## Mus musculus Arhgap12 (Rho GTPase-activating protein 12)

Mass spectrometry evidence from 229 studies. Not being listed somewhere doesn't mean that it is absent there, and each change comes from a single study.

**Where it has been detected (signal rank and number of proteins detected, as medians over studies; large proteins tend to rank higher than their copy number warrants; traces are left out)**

- cortical GFP-negative cells [rank 250 of 4700 (1 study)]
- cortico-hippocampal neurons [rank 360 of 3800 (1 study)]
- MII oocytes [rank 810 of 5200 (3 studies, 700 to 1100)]
- late 1-cell embryo [rank 910 of 5200 (2 studies, 750 to 1100)]
- late 2-cell embryo [rank 910 of 5200 (2 studies, 800 to 1000)]
- 4-cell embryo [rank 910 of 3600 (2 studies, 890 to 940)]
- 1-cell embryo [rank 910 of 2500 (1 study)]
- 8-cell embryo [rank 1200 of 3900 (2 studies, 1100 to 1200)]
- spinal cord stem cell cultures [rank 1500 of 4900 (1 study)]
- cortical astrocytes [rank 1800 of 6500 (1 study)]
- 2-cell embryo [rank 1100 of 2200 (1 study)]
- N9 microglia [rank 1900 of 6300 (1 study)]
- colon epithelial cells [rank 2100 of 6800 (3 studies, 1300 to 3100)]
- peritoneal macrophages [rank 2100 of 6800 (1 study)]
- forebrain [rank 2300 of 7600 (1 study)]
- spinal cord neural stem cells [rank 2000 of 5400 (1 study)]
- full-grown oocytes [rank 1300 of 2200 (1 study)]
- intestinal crypts [rank 1800 of 4100 (1 study)]
- pluripotent stem cells [rank 2400 of 7000 (1 study)]
- oocytes [rank 1800 of 3600 (5 studies, 620 to 2800)]
- thalamus [rank 2900 of 8800 (1 study)]
- embryo head [rank 2700 of 7400 (1 study)]
- nucleus accumbens [rank 2400 of 5400 (1 study)]
- MH22a cells [rank 2600 of 6300 (1 study)]
- glomeruli [rank 3300 of 9700 (1 study)]
- microglia [rank 2800 of 6300 (7 studies, 58 to 3400)]
- NSC-34 cells [rank 2800 of 6300 (1 study)]
- blood myeloid cells [rank 2700 of 6000 (1 study)]
- induced regulatory T cells [rank 2200 of 3800 (1 study)]
- heart left ventricle [rank 2500 of 5100 (2 studies, 2500 to 2600)]
- immortalized macrophages [rank 2500 of 4900 (1 study)]
- lens [rank 2000 of 3100 (2 studies, 1800 to 2200)]
- Th17 cells [rank 2800 of 6000 (1 study)]
- B cells [rank 3100 of 7000 (2 studies, 2300 to 3900)]
- hippocampus [rank 2700 of 5300 (19 studies, middle half 2100 to 3400)]
- spinal cord macrophages [rank 3400 of 8400 (1 study)]
- hepatoma cells [rank 3500 of 8600 (1 study)]
- podocytes [rank 3200 of 7400 (1 study)]
- B16 cells [rank 2800 of 5600 (1 study)]
- bone marrow-derived macrophages [rank 3000 of 6200 (7 studies, 1600 to 3800)]
- blastocyst [rank 2800 of 5200 (2 studies, 2500 to 3000)]
- immortalized bone marrow-derived macrophages [rank 2700 of 4900 (2 studies, 2100 to 3300)]
- spermatocytes [rank 3300 of 7000 (1 study)]
- CGR8 cells [rank 3100 of 6000 (1 study)]
- iKras PDAC cells [rank 2800 of 5100 (1 study)]
- Th2 cells [rank 3400 of 7200 (2 studies, 3000 to 3700)]
- cultured microglia [rank 3300 of 7000 (1 study)]
- lung fibroblasts [rank 3400 of 7100 (1 study)]
- hippocampal neurons [rank 3500 of 7300 (2 studies, 2500 to 4400)]
- neural stem cells [rank 2600 of 4000 (3 studies, 1200 to 3700)]
- colon epithelium (Mus musculus with Citrobacter rodentium) [rank 3300 of 6300 (1 study)]
- liver [rank 3300 of 6600 (19 studies, middle half 2700 to 4000)]
- gastruloids [rank 2900 of 5000 (1 study)]
- hippocampal CA pyramidal cell layer [rank 2600 of 3800 (1 study)]
- cancer-associated fibroblasts [rank 3100 of 5500 (1 study)]
- spleen [rank 3800 of 8100 (3 studies, 3700 to 5600)]
- Pfa1 cells [rank 2700 of 4100 (1 study)]
- astrocytes [rank 3300 of 6200 (1 study)]
- subcutaneous adipose tissue [rank 3900 of 8700 (1 study)]
- gastric epithelial cells [rank 2800 of 4400 (1 study)]
- Hepa 1-6 cells [rank 3300 of 6100 (2 studies, 2600 to 4100)]
- neocortex [rank 3100 of 5100 (1 study)]
- brain [rank 3600 of 6900 (17 studies, middle half 2700 to 4200)]
- adipose tissue [rank 3500 of 6500 (1 study)]
- embryonic cerebral cortex [rank 3400 of 6200 (2 studies, 3300 to 3400)]
- sciatic nerve [rank 3600 of 7000 (3 studies, 3100 to 4800)]
- striatum [rank 3500 of 6500 (5 studies, 2100 to 4600)]
- embryonic stem cells [rank 3200 of 5500 (14 studies, middle half 2700 to 3600)]
- ML-1 cells [rank 3700 of 7000 (1 study)]
- cerebellum [rank 3500 of 6300 (6 studies, 2100 to 4600)]
- visceral adipose tissue [rank 4100 of 8700 (1 study)]
- pancreas [rank 3800 of 7400 (2 studies, 3600 to 4000)]
- NIH-3T3 cells [rank 3500 of 6200 (2 studies, 3000 to 4000)]
- cerebral cortex [rank 3700 of 6900 (4 studies, 3400 to 4100)]
- peritoneal exudate cells [rank 3100 of 4700 (1 study)]
- embryonic fibroblasts [rank 3800 of 6900 (5 studies, 450 to 6100)]
- brain endothelial cells [rank 3400 of 5500 (1 study)]
- heart [rank 3100 of 4700 (2 studies, 2300 to 3900)]
- LLC cells [rank 3400 of 5500 (1 study)]
- cortical neurons [rank 3700 of 6200 (4 studies, 2300 to 4500)]
- somites [rank 4100 of 7800 (1 study)]
- BV-2 cells [rank 4000 of 7100 (2 studies, 3800 to 4200)]
- BMA3.1A7 cells [rank 3500 of 5500 (1 study)]
- midbrain [rank 3400 of 5100 (1 study)]
- B16-F10 cells [rank 4100 of 7400 (1 study)]
- hepatocytes [rank 4200 of 7700 (2 studies, 3300 to 5100)]
- brown adipose tissue [rank 4300 of 7900 (1 study)]
- small intestine [rank 4100 of 6900 (1 study)]
- primary neurons [rank 4800 of 9200 (1 study)]
- dorsal root ganglion [rank 4500 of 7900 (3 studies, 2800 to 5300)]
- ovary [rank 4500 of 7900 (1 study)]
- colon [rank 4800 of 8800 (3 studies, 4600 to 5200)]
- hypothalamus [rank 4300 of 7100 (3 studies, 4300 to 4900)]
- head [rank 3900 of 5800 (1 study)]
- lung [rank 4200 of 6500 (4 studies, 3600 to 5300)]
- kidney glomerulus [rank 4900 of 8800 (1 study)]
- RAW264.7 cells [rank 4200 of 6200 (1 study)]
- intestinal epithelial cells [rank 4600 of 7300 (1 study)]
- lymph node T cells [rank 4500 of 7000 (1 study)]
- CD8+ T cells [rank 4700 of 7700 (3 studies, 2900 to 5000)]
- muscle stem cells [rank 4500 of 6900 (1 study)]
- stomach [rank 4700 of 7400 (2 studies, 4400 to 5000)]
- intestine [rank 4800 of 7800 (2 studies, 4600 to 5000)]
- large intestine [rank 4700 of 7300 (1 study)]
- posterior presomitic mesoderm [rank 4800 of 7400 (1 study)]
- IMG microglial cells [rank 4900 of 7800 (2 studies, 4500 to 5400)]
- prefrontal cortex [rank 4500 of 6400 (1 study)]
- anterior presomitic mesoderm [rank 4900 of 7500 (1 study)]
- spermatogonia [rank 4800 of 7300 (1 study)]
- pancreatic cancer cells [rank 4800 of 7100 (1 study)]
- testis [rank 5200 of 8400 (3 studies, 5000 to 5600)]
- C2C12 cells [rank 4800 of 7200 (1 study)]
- gonadal white adipocytes [rank 5000 of 7600 (1 study)]
- MIN6 cells [rank 5700 of 8300 (1 study)]

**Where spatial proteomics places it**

- plasma membrane [E14TG2a cells]

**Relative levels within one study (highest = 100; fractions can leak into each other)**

- late 1-cell embryo 100, late 2-cell embryo 99, MII oocytes 98, 4-cell embryo 87, down to blastocyst 25
- fractions of neural stem cells: cytosol 100, whole 97, nucleus 49

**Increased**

- mTOR inhibitor (5 days) vs normal E4.5, in single pre-implantation mouse embryos: 1.6-fold (n=4)
- Compound 27 Elovl1 inhibitor (5 days) vs vehicle, in cytoplasmic fraction of bone marrow cells from INR leukemic mice co-cultured with bone marrow endothelial cells: 1.5-fold (n=3)
- Compound 27 Elovl1 inhibitor (7 days) vs vehicle, in membrane fraction of bone marrow cells from INR leukemic mice co-cultured with bone marrow endothelial cells: 2-fold (n=3)
- lysolecithin lesion at 14 dpi vs no injection, in corpus callosum of mice: 1.6-fold (n=5)
- interleukin-4 (24 h) vs untreated, in wild type cells, in immortalized adult-derived mouse microglial (IMG) cells: 2.3-fold (n=3)
- interleukin-4 (24 h) vs untreated, in Kdm5b knockout cells, in immortalized adult-derived mouse microglial (IMG) cells: 2.2-fold (n=3)
- differentiated enterocyte-like state (Wnt inhibition with IWP-2) vs crypt-like state (Wnt stimulation with CHIR99021), in mini-gut organoids grown from mouse Lgr5+ intestinal stem cells in Matrigel: 1.6-fold (n=3)
- differentiated (Wnt inhibition, IWP-2) vs crypt-like (Wnt stimulation, CHIR99021), in mini-gut organoids grown in Matrigel from mouse Lgr5+ intestinal stem cells: 1.5-fold (n=3)
- ethanol vs untreated, in Bbs4 knockout cells, in mouse kidney medullary (KM) cells: quantified only in Bbs4 KO EtOH (n=3)
- hepatocyte Tsc1 knockout with RagA GTP vs wild type, in livers of adult female mice after 24 h fasting: 1.3-fold (n=4)
- IL-4 vs untreated, in cultured primary mouse mast cells: 2.8-fold (n=4)
- IgE and IL-4 vs untreated, in cultured primary mouse mast cells: 3-fold (n=4)
- IL-4 and IL-33 vs untreated, in cultured primary mouse mast cells: 2-fold (n=4)
- IgE, IL-4 and IL-33 vs untreated, in cultured primary mouse mast cells: 2-fold (n=4)

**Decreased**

- activated vs naive, in primary B cells from mouse lymph nodes: 3.1-fold (n=3)
- blastocyst vs full-grown oocyte, in blastocysts from C57BL/6J female x PWK/PhJ male mice, cultured in vitro from 8-cell embryos vs full-grown oocytes of C57BL/6J female mice: quantified only in Full-grown oocyte (n=2)
- CD3/CD28 activation for 48 h vs non-stimulated, empty vector, in primary CD4+ T cells from mice transduced with an empty vector: 1.8-fold (n=4)
- CD3/CD28 stimulation for 48 h vs not stimulated, Foxk1 knockout, in CD8+ T cells from wild-type mice: 1.7-fold (n=4)
- wild-type C. rodentium-attached cells (6 dpi) vs uninfected, in EpCAM+ colonic epithelial cells sorted from distal colon of C57BL/6 mice: 1.4-fold (n=3)
- CRM12 C. rodentium-attached cells (6 dpi) vs uninfected, in EpCAM+ colonic epithelial cells sorted from distal colon of C57BL/6 mice: 1.4-fold (n=3)
- CYLD-deficient vs wild-type, day 3 of reprogramming, in mouse embryonic fibroblasts and early iPSC colonies during reprogramming with Yamanaka factors: 2-fold (n=3)
- CYLD-deficient vs wild-type, day 4 of reprogramming, in mouse embryonic fibroblasts and early iPSC colonies during reprogramming with Yamanaka factors: 2.2-fold (n=3)
- epiblast-like cells (48 h differentiation) vs naive embryonic stem cells, both wild type, in epiblast-like cells differentiated for 48 h from mouse J1 embryonic stem cells vs naive mouse J1 embryonic stem cells cultured in 2i/LIF: 1.6-fold (n=3)
- APP NL-G-F knock-in vs wild type, 12 months old, in CD11b-positive microglia isolated from cerebrum of mice: 1.7-fold (n=3)
- early pachytene vs zygotene spermatocytes, in sorted male germ cells from mouse testis: 1.7-fold (n=3)

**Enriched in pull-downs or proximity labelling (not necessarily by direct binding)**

- astrocyte TurboID pull-down vs tdTomato control pull-down, both PBS-injected, in streptavidin pull-downs of biotinylated proteins from cortex of adult mice with astrocyte-specific AAV expression: 6.3-fold (n=3)
- Homer1 turboID vs cytosolic turboID, in streptavidin pull-downs of biotinylated proteins from mouse cortical neurons: 2-fold (n=2)
- Homer1 intrabody-TurboID vs control TurboID, in biotinylated proteins captured from hippocampal CA1 pyramidal neurons of mice: 5.3-fold (n=4)
- PSD-targeted TurboID vs no TurboID, in streptavidin pull-downs from somatosensory cortex of Sim1-Cre mice (layer 5 PT neurons): quantified only in Sim1 PSD (n=2)
- Anxa1-Cre APEX2 pull-down vs Cre-negative control, Lrrk2 G2019S vehicle, in streptavidin pull-downs of APEX2-biotinylated proteins from the striatum of adult mice with Anxa1-Cre-targeted dopamine axons: 6.1-fold (n=3)

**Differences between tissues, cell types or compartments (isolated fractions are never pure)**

- isolated brain endothelial cells vs full brain tissue, in Mus musculus: 3.4-fold lower (n=4)
- cerebellum vs frontal cortex, in Mus musculus: 1.6-fold higher (n=8)
- GFP-positive interneurons vs GFP-negative cells, both sham, in Mus musculus: 1.9-fold higher (n=6)
- hippocampus vs cerebral cortex, in Mus musculus: 2.6-fold higher (n=16)
- kidney vs liver, ZT7, in Mus musculus nuclear extract: 1.5-fold lower (n=3)
- lung vs liver, ZT7, in Mus musculus nuclear extract: 2.1-fold lower (n=3)
- lung vs liver, ZT10, in Mus musculus nuclear extract: 1.7-fold lower (n=3)
- nucleus vs whole cell input, in mouse neural stem cells: 1.9-fold lower (n=4)
- nucleus vs cytosol, in mouse neural stem cells: 2-fold lower (n=4)

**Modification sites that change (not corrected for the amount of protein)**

- S101 phosphorylation (UID1268): 1 Gy X-rays vs unirradiated, 5 min after irradiation, in mouse IB10 embryonic stem cells: 1.7-fold lower (n=6)
- S163 phosphorylation (Q8C0D4): 4OHT induction of cRAF-ErT2 (2 h) vs non-induced, both with DMSO, in Erk1-knockout, Erk2-null mouse embryonic stem cells expressing analogue-sensitive Erk2 Q103A and inducible cRAF-ErT2: 1.6-fold higher (n=3)
- S163 phosphorylation (Q8C0D4): pilocarpine-induced status epilepticus vs mock treatment, both 4 h after, diazepam given to both, in hippocampus of adult male C57BL/6N mice: 1.3-fold higher (n=4)
- S163 phosphorylation (Q8C0D4): pilocarpine-induced status epilepticus vs mock treatment, both 24 h after, diazepam given to both, in hippocampus of adult male C57BL/6N mice: 1.6-fold higher (n=4)
- S199 phosphorylation (Q8C0D4): dexamethasone vs untreated, both insulin-stimulated, in mouse 3T3-L1 adipocytes differentiated in culture: 1.6-fold lower (n=4)
- S199 phosphorylation (Q8C0D4): dexamethasone vs untreated, both unstimulated, in mouse 3T3-L1 adipocytes differentiated in culture: 1.8-fold lower (n=4)
- S199 phosphorylation (Q8C0D4): 4OHT induction of cRAF-ErT2 (2 h) vs non-induced, both with DMSO, in Erk1-knockout, Erk2-null mouse embryonic stem cells expressing analogue-sensitive Erk2 Q103A and inducible cRAF-ErT2: 1.6-fold lower (n=3)
- S199 phosphorylation (Q8C0D4): Fgfr2 lacking exon 18 overexpression vs GFP, in mouse NMuMG mammary epithelial cells stably expressing the indicated construct: quantified only in GFP control (n=4)
- S199 phosphorylation (Q8C0D4): Fgfr2 lacking exon 18 vs full-length Fgfr2, in mouse NMuMG mammary epithelial cells stably expressing the indicated construct: quantified only in Fgfr2-FL (n=4)
- S211 phosphorylation (UID71979): 0.1 Gy X-rays vs unirradiated, 4 h after irradiation, in mouse IB10 embryonic stem cells: 1.9-fold lower (n=6)
- S211 phosphorylation (UID71979): 1 Gy X-rays vs unirradiated, 4 h after irradiation, in mouse IB10 embryonic stem cells: 2-fold lower (n=6)
- S213 phosphorylation (Q8C0D4): HBSS starvation (1 h) vs fed DMEM, in ULK1-re-expressing cells, in ULK1/ULK2 double knockout mouse embryonic fibroblasts: 1.6-fold higher (n=5)
- S238 phosphorylation (Q8C0D4): Fgfr2 lacking exon 18 overexpression vs GFP, in mouse NMuMG mammary epithelial cells stably expressing the indicated construct: 1.5-fold lower (n=4)
- S335 phosphorylation (Q8C0D4): TrkC D240A;D242A knock-in vs wild type, in cortex of 4-6 week-old mice: 1.4-fold lower (n=4)
- S444 phosphorylation (Q8C0D4): TNF vs untreated, both insulin-stimulated, in mouse 3T3-L1 adipocytes differentiated in culture: 2.1-fold lower (n=4)
- S584 phosphorylation (Q8C0D4): insulin stimulation vs no insulin, both untreated, in 3T3-L1 adipocytes differentiated in culture from fibroblasts: 2.3-fold higher (n=4)
- T229 phosphorylation (Q8C0D4): ERRα knockout vs wild type, in hearts of 15-week-old male FVB mice: quantified only in ERRα KO (n=5)
- T229 phosphorylation (Q8C0D4): pilocarpine-induced status epilepticus vs mock treatment, both 24 h after, diazepam given to both, in hippocampus of adult male C57BL/6N mice: 1.3-fold lower (n=4)
- Y241 phosphorylation (Q8C0D4): dexamethasone vs untreated, both unstimulated, in mouse 3T3-L1 adipocytes differentiated in culture: 1.6-fold lower (n=4)
- Y241 phosphorylation (Q8C0D4): pilocarpine-induced status epilepticus vs mock treatment, both 24 h after, diazepam given to both, in hippocampus of adult male C57BL/6N mice: 1.4-fold lower (n=4)
- Y241 phosphotyrosine (Q8C0D4): Fgfr2 lacking exon 18 vs full-length Fgfr2, in mouse NMuMG mammary epithelial cells stably expressing the indicated construct: 4.6-fold lower (n=3)
- Y373 phosphotyrosine (Q8C0D4): Fgfr2 lacking exon 18 vs full-length Fgfr2, in mouse NMuMG mammary epithelial cells stably expressing the indicated construct: 2.4-fold higher (n=3)